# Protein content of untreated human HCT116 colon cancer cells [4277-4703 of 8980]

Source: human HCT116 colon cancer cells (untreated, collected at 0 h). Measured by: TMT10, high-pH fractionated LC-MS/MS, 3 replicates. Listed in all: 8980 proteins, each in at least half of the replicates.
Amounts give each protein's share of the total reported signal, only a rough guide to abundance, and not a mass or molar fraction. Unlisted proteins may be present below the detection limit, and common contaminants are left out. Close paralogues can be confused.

| gene | abundance (ppm) | found in |
| --- | --- | --- |
| TOE1 | 30 | 3/3 |
| ANKRD52 | 30 | 3/3 |
| TARS2 | 30 | 3/3 |
| NISCH | 30 | 3/3 |
| WLS | 30 | 3/3 |
| COA3 | 30 | 3/3 |
| STAMBPL1 | 30 | 3/3 |
| GTF2H1 | 30 | 3/3 |
| DUSP3 | 30 | 3/3 |
| MAN2B1 | 30 | 3/3 |
| DCUN1D5 | 30 | 3/3 |
| ATRIP | 30 | 3/3 |
| PITPNC1 | 30 | 3/3 |
| BRIP1 | 30 | 3/3 |
| MED29 | 30 | 3/3 |
| WBP2 | 30 | 3/3 |
| TTC12 | 30 | 3/3 |
| BRD7 | 30 | 3/3 |
| WDR41 | 30 | 3/3 |
| XYLB | 30 | 3/3 |
| YIF1B | 30 | 3/3 |
| EMC4 | 30 | 3/3 |
| ATG9A | 30 | 3/3 |
| ZNHIT3 | 29 | 3/3 |
| SEMA3B | 29 | 3/3 |
| GOLIM4 | 29 | 3/3 |
| ISCU | 29 | 3/3 |
| SNRPE | 29 | 3/3 |
| DYNLT1 | 29 | 3/3 |
| TBC1D10B | 29 | 3/3 |
| TEX2 | 29 | 3/3 |
| RECQL4 | 29 | 3/3 |
| CCDC90B | 29 | 3/3 |
| GMEB2 | 29 | 3/3 |
| ARMC9 | 29 | 3/3 |
| FAM32A | 29 | 3/3 |
| VPS13B | 29 | 3/3 |
| THAP12 | 29 | 3/3 |
| GABPB2 | 29 | 3/3 |
| IFT56 | 29 | 3/3 |
| SLC25A32 | 29 | 3/3 |
| PHF20L1 | 29 | 3/3 |
| LANCL2 | 29 | 3/3 |
| COPZ1 | 29 | 3/3 |
| NOCT | 29 | 3/3 |
| LIPA | 29 | 3/3 |
| OBI1 | 29 | 3/3 |
| FBXO7 | 29 | 3/3 |
| KIF5A | 29 | 3/3 |
| AUH | 29 | 3/3 |
| ZNF384 | 29 | 3/3 |
| CHKA | 29 | 3/3 |
| MMTAG2 | 29 | 3/3 |
| FAM120B | 29 | 3/3 |
| ODF2 | 29 | 3/3 |
| ASAP2 | 29 | 3/3 |
| POP7 | 29 | 3/3 |
| FBXO11 | 29 | 3/3 |
| HAUS7 | 29 | 3/3 |
| RABL2B/RABL2A | 29 | 3/3 |
| DMAP1 | 29 | 3/3 |
| RASA2 | 29 | 3/3 |
| HDDC2 | 29 | 3/3 |
| CUTA | 29 | 3/3 |
| CKS1B | 29 | 3/3 |
| STBD1 | 29 | 3/3 |
| CASP6 | 29 | 3/3 |
| DDR1 | 29 | 3/3 |
| CINP | 29 | 3/3 |
| PGGT1B | 29 | 3/3 |
| BCL7C | 29 | 3/3 |
| BAG5 | 29 | 3/3 |
| TRAPPC12 | 29 | 3/3 |
| ZDBF2 | 29 | 2/3 |
| RAB22A | 29 | 3/3 |
| TEX264 | 29 | 3/3 |
| PPP2R5C | 29 | 3/3 |
| NCAPH2 | 28 | 3/3 |
| PHKA1 | 28 | 3/3 |
| TRAPPC5 | 28 | 3/3 |
| GGPS1 | 28 | 3/3 |
| UFSP2 | 28 | 3/3 |
| TMEM165 | 28 | 3/3 |
| GCFC2 | 28 | 3/3 |
| MED4 | 28 | 3/3 |
| GPATCH1 | 28 | 3/3 |
| TRIT1 | 28 | 3/3 |
| KCTD5 | 28 | 3/3 |
| SIPA1 | 28 | 3/3 |
| SEC11C | 28 | 3/3 |
| TRMT11 | 28 | 3/3 |
| MTA3 | 28 | 3/3 |
| EPN1 | 28 | 3/3 |
| RNF31 | 28 | 3/3 |
| LRRC8E | 28 | 3/3 |
| ZFP91 | 28 | 3/3 |
| MBD2 | 28 | 3/3 |
| RTN4IP1 | 28 | 3/3 |
| TRIM44 | 28 | 3/3 |
| VPS8 | 28 | 3/3 |
| TAF4 | 28 | 3/3 |
| PEA15 | 28 | 3/3 |
| HAUS4 | 28 | 3/3 |
| BAX | 28 | 3/3 |
| PTGR3 | 28 | 3/3 |
| PASK | 28 | 3/3 |
| NUBP1 | 28 | 3/3 |
| WDR89 | 28 | 3/3 |
| VPS37B | 28 | 3/3 |
| CUSTOS | 28 | 3/3 |
| PGRMC2 | 28 | 3/3 |
| STEEP1 | 28 | 3/3 |
| CEMIP | 28 | 3/3 |
| CTNNAL1 | 28 | 3/3 |
| ACOT11 | 28 | 3/3 |
| AKT2 | 28 | 3/3 |
| ZC3H8 | 28 | 3/3 |
| NF1 | 28 | 3/3 |
| RAB25 | 28 | 3/3 |
| SAP30 | 28 | 3/3 |
| TBC1D13 | 28 | 3/3 |
| KCMF1 | 28 | 3/3 |
| CCDC91 | 28 | 3/3 |
| MAGED1 | 28 | 3/3 |
| ABHD16A | 28 | 3/3 |
| OXR1 | 28 | 3/3 |
| TJAP1 | 28 | 3/3 |
| LMCD1 | 28 | 3/3 |
| HAUS2 | 28 | 3/3 |
| GUF1 | 28 | 3/3 |
| COQ8B | 28 | 3/3 |
| WWTR1 | 28 | 3/3 |
| TANC1 | 28 | 3/3 |
| CASP2 | 28 | 3/3 |
| SRGAP1 | 28 | 3/3 |
| GNPDA2 | 28 | 3/3 |
| FRMD5 | 28 | 3/3 |
| THOC7 | 28 | 3/3 |
| MTHFS | 28 | 3/3 |
| CLASRP | 28 | 3/3 |
| GDPD1 | 28 | 3/3 |
| GM2A | 28 | 2/3 |
| SF3B4 | 28 | 3/3 |
| APBB2 | 28 | 3/3 |
| BCL2L1 | 28 | 3/3 |
| MBOAT7 | 28 | 3/3 |
| SMYD2 | 28 | 3/3 |
| CD276 | 28 | 3/3 |
| RRM2B | 28 | 3/3 |
| SLC39A10 | 28 | 3/3 |
| GSTZ1 | 28 | 3/3 |
| CGGBP1 | 27 | 3/3 |
| RAD54B | 27 | 3/3 |
| RABEP2 | 27 | 3/3 |
| CAMK4 | 27 | 3/3 |
| ARK2N | 27 | 3/3 |
| SFRP1 | 27 | 3/3 |
| WRAP53 | 27 | 3/3 |
| OSGEP | 27 | 3/3 |
| SPG7 | 27 | 3/3 |
| MAPKAP1 | 27 | 3/3 |
| TSSC4 | 27 | 3/3 |
| PIK3CA | 27 | 3/3 |
| WDR62 | 27 | 3/3 |
| HMGN4 | 27 | 3/3 |
| FAM171A1 | 27 | 2/3 |
| ZNF148 | 27 | 3/3 |
| LRCH1 | 27 | 3/3 |
| MED18 | 27 | 3/3 |
| CPNE2 | 27 | 3/3 |
| MYSM1 | 27 | 3/3 |
| KANK2 | 27 | 3/3 |
| IAH1 | 27 | 3/3 |
| POLG | 27 | 3/3 |
| PTPN14 | 27 | 3/3 |
| BEND3 | 27 | 3/3 |
| AMFR | 27 | 3/3 |
| GADD45GIP1 | 27 | 3/3 |
| METTL14 | 27 | 3/3 |
| VIPAS39 | 27 | 3/3 |
| SF3B5 | 27 | 3/3 |
| YEATS4 | 27 | 3/3 |
| SUV39H2 | 27 | 3/3 |
| C1D | 27 | 3/3 |
| IGF1R | 27 | 3/3 |
| ATP1A3 | 27 | 3/3 |
| PPP2R5A | 27 | 3/3 |
| PHAX | 27 | 3/3 |
| CHCHD2/CHCHD2P9 | 27 | 3/3 |
| VPS51 | 27 | 3/3 |
| FDFT1 | 27 | 3/3 |
| ZNF451 | 27 | 3/3 |
| SKA1 | 27 | 3/3 |
| SPC25 | 27 | 3/3 |
| PPP4C | 27 | 3/3 |
| USP32 | 27 | 3/3 |
| RBM7 | 27 | 3/3 |
| LCLAT1 | 27 | 3/3 |
| REL | 27 | 3/3 |
| MRPL57 | 27 | 3/3 |
| RING1 | 27 | 3/3 |
| BRCC3 | 27 | 3/3 |
| ARRB1 | 27 | 3/3 |
| MOCS3 | 27 | 3/3 |
| PARS2 | 27 | 3/3 |
| SMIM12 | 27 | 3/3 |
| RAB3B | 27 | 3/3 |
| ACYP1 | 27 | 3/3 |
| MLF2 | 27 | 3/3 |
| TEFM | 27 | 3/3 |
| WDR91 | 27 | 3/3 |
| ANKRD40 | 27 | 3/3 |
| AK6 | 27 | 3/3 |
| MBLAC2 | 27 | 3/3 |
| PHACTR4 | 27 | 3/3 |
| HELZ2 | 27 | 3/3 |
| RAB5B | 27 | 3/3 |
| COMMD7 | 27 | 3/3 |
| NUP42 | 27 | 3/3 |
| KDM3A | 27 | 3/3 |
| SERPINA3 | 27 | 3/3 |
| THEM4 | 27 | 3/3 |
| CDK4 | 26 | 3/3 |
| TIA1 | 26 | 3/3 |
| MINK1 | 26 | 3/3 |
| TANGO6 | 26 | 3/3 |
| SHROOM2 | 26 | 3/3 |
| ADA | 26 | 3/3 |
| TTC5 | 26 | 3/3 |
| CHCHD4 | 26 | 3/3 |
| OSTF1 | 26 | 3/3 |
| TRAF7 | 26 | 3/3 |
| L3MBTL3 | 26 | 3/3 |
| SCAMP1 | 26 | 3/3 |
| INO80 | 26 | 3/3 |
| TRIM4 | 26 | 3/3 |
| STX6 | 26 | 3/3 |
| WDR4 | 26 | 3/3 |
| RPP25L | 26 | 3/3 |
| GALK2 | 26 | 3/3 |
| PAXX | 26 | 3/3 |
| DMXL1 | 26 | 3/3 |
| KANSL1 | 26 | 3/3 |
| KDM4A | 26 | 3/3 |
| FBXO28 | 26 | 3/3 |
| TFAP4 | 26 | 3/3 |
| POLG2 | 26 | 3/3 |
| ITPR2 | 26 | 3/3 |
| CLCN3 | 26 | 3/3 |
| H3BN98 | 26 | 3/3 |
| SNRPD1 | 26 | 3/3 |
| RHOT2 | 26 | 3/3 |
| GMEB1 | 26 | 3/3 |
| DDX59 | 26 | 3/3 |
| XPA | 26 | 3/3 |
| LNPK | 26 | 3/3 |
| COPS8 | 26 | 3/3 |
| COMMD9 | 26 | 3/3 |
| OBSL1 | 26 | 3/3 |
| CXADR | 26 | 3/3 |
| MAN1A2 | 26 | 3/3 |
| UXT | 26 | 3/3 |
| APC | 26 | 3/3 |
| NSMCE1 | 26 | 3/3 |
| LAMTOR1 | 26 | 3/3 |
| PTGR2 | 26 | 3/3 |
| SUOX | 26 | 3/3 |
| CDC45 | 26 | 3/3 |
| DTWD1 | 26 | 3/3 |
| CREG1 | 26 | 3/3 |
| GLB1 | 26 | 3/3 |
| TRUB2 | 26 | 3/3 |
| MELK | 26 | 3/3 |
| CYBC1 | 26 | 3/3 |
| SNX18 | 26 | 3/3 |
| PKMYT1 | 26 | 3/3 |
| TUBB2A | 26 | 3/3 |
| POM121 | 26 | 3/3 |
| MICOS10 | 26 | 3/3 |
| MPZL1 | 26 | 3/3 |
| PI4K2B | 26 | 3/3 |
| GTF2A2 | 26 | 3/3 |
| SLC12A4 | 26 | 3/3 |
| SNAP29 | 26 | 3/3 |
| ATP13A3 | 26 | 3/3 |
| ELMO2 | 26 | 3/3 |
| RBCK1 | 26 | 3/3 |
| HOOK2 | 26 | 3/3 |
| FUT8 | 26 | 3/3 |
| TTC38 | 26 | 3/3 |
| ERF | 26 | 3/3 |
| HAUS1 | 26 | 3/3 |
| LAMTOR4 | 26 | 3/3 |
| MIOS | 26 | 3/3 |
| STX4 | 26 | 3/3 |
| RAPH1 | 26 | 3/3 |
| TRPC4AP | 26 | 3/3 |
| ATP6V0A2 | 26 | 3/3 |
| CCDC71L | 26 | 3/3 |
| UQCC1 | 26 | 3/3 |
| CCNL1 | 26 | 2/3 |
| NSL1 | 26 | 3/3 |
| CPPED1 | 26 | 3/3 |
| CCDC134 | 26 | 3/3 |
| ACTR6 | 26 | 3/3 |
| PTPRG | 26 | 3/3 |
| NMI | 26 | 3/3 |
| UBE2R2 | 26 | 3/3 |
| SSX2 | 26 | 3/3 |
| PYCR3 | 26 | 3/3 |
| AP3M2 | 26 | 3/3 |
| ZFAND1 | 25 | 3/3 |
| KIFAP3 | 25 | 3/3 |
| MRPS18B | 25 | 3/3 |
| KLC3 | 25 | 3/3 |
| CDCA7L | 25 | 3/3 |
| DENND1A | 25 | 3/3 |
| STX8 | 25 | 3/3 |
| CACUL1 | 25 | 3/3 |
| FPGS | 25 | 3/3 |
| DHX35 | 25 | 3/3 |
| MPDZ | 25 | 3/3 |
| SORT1 | 25 | 3/3 |
| RAB5A | 25 | 3/3 |
| MRPL22 | 25 | 3/3 |
| FADS1 | 25 | 3/3 |
| ARHGAP10 | 25 | 3/3 |
| RAB23 | 25 | 3/3 |
| DYRK1A | 25 | 3/3 |
| TRAFD1 | 25 | 3/3 |
| CCDC186 | 25 | 3/3 |
| GPAT4 | 25 | 3/3 |
| METTL15 | 25 | 3/3 |
| EIF4E2 | 25 | 3/3 |
| ERGIC1 | 25 | 3/3 |
| HLA-C | 25 | 3/3 |
| ALG5 | 25 | 3/3 |
| FOSL1 | 25 | 3/3 |
| L1RE1 | 25 | 3/3 |
| SLC25A25 | 25 | 3/3 |
| FCHO2 | 25 | 3/3 |
| MPG | 25 | 3/3 |
| FAIM | 25 | 3/3 |
| PCYOX1L | 25 | 3/3 |
| PHF8 | 25 | 3/3 |
| SAMD9 | 25 | 3/3 |
| FZD6 | 25 | 3/3 |
| ABCB1 | 25 | 3/3 |
| SLC19A1 | 25 | 3/3 |
| DNAJC17 | 25 | 3/3 |
| ATF7 | 25 | 3/3 |
| NRBF2 | 25 | 3/3 |
| ANKRD11 | 25 | 3/3 |
| MAZ | 25 | 3/3 |
| GPAA1 | 25 | 3/3 |
| NID1 | 25 | 3/3 |
| SNIP1 | 25 | 3/3 |
| MRPS17 | 25 | 3/3 |
| CDH13 | 25 | 3/3 |
| SNX8 | 25 | 3/3 |
| ACOX3 | 25 | 3/3 |
| CLCC1 | 25 | 3/3 |
| SIAE | 25 | 3/3 |
| F3 | 25 | 3/3 |
| NPC1 | 25 | 3/3 |
| SIN3B | 25 | 3/3 |
| CIAO3 | 25 | 3/3 |
| HPS6 | 25 | 3/3 |
| PYM1 | 25 | 3/3 |
| ASF1A | 25 | 3/3 |
| CHCHD6 | 25 | 3/3 |
| MED6 | 25 | 3/3 |
| UBE2E3/UBE2E2 | 25 | 3/3 |
| SEL1L3 | 25 | 3/3 |
| ESS2 | 25 | 3/3 |
| NSUN6 | 25 | 3/3 |
| ARHGAP21 | 25 | 3/3 |
| PPP4R3B | 25 | 3/3 |
| NAA20 | 25 | 3/3 |
| MARK3 | 25 | 3/3 |
| TNS1 | 25 | 2/3 |
| GPN1 | 25 | 3/3 |
| NUDT19 | 25 | 3/3 |
| ZNF687 | 25 | 3/3 |
| TUBE1 | 25 | 3/3 |
| SNRNP27 | 25 | 3/3 |
| STARD7 | 25 | 3/3 |
| DAB2 | 25 | 3/3 |
| NECTIN2 | 25 | 3/3 |
| CNOT7 | 25 | 3/3 |
| RNF220 | 25 | 3/3 |
| BLTP3A | 25 | 3/3 |
| OPLAH | 25 | 3/3 |
| STAT2 | 25 | 3/3 |
| CDK2AP1 | 25 | 3/3 |
| MMS22L | 25 | 3/3 |
| SCFD2 | 24 | 3/3 |
| MAPK8 | 24 | 3/3 |
| SCAMP4 | 24 | 3/3 |
| MED22 | 24 | 3/3 |
| SKA3 | 24 | 3/3 |
| UBE2E1 | 24 | 3/3 |
| PAN3 | 24 | 3/3 |
| ZNF277 | 24 | 3/3 |
| CDS2 | 24 | 3/3 |
| NOP10 | 24 | 3/3 |
| SH3GLB1 | 24 | 3/3 |
| COPS7B | 24 | 3/3 |
| TNFRSF10A | 24 | 3/3 |
| ABHD6 | 24 | 3/3 |
| MICA | 24 | 3/3 |
| SH3RF1 | 24 | 3/3 |
| WDR47 | 24 | 3/3 |
| MCM10 | 24 | 3/3 |
| ARAP3 | 24 | 3/3 |
| MECP2 | 24 | 3/3 |
| DAXX | 24 | 3/3 |
| MRPL41 | 24 | 3/3 |
| FAM83G | 24 | 3/3 |
| SP1 | 24 | 3/3 |
| SLC25A4 | 24 | 3/3 |
| NFATC2 | 24 | 3/3 |
| PHLDA2 | 24 | 3/3 |
| FCF1 | 24 | 3/3 |
| TTPAL | 24 | 3/3 |
| BORCS5 | 24 | 3/3 |
| CARNMT1 | 24 | 3/3 |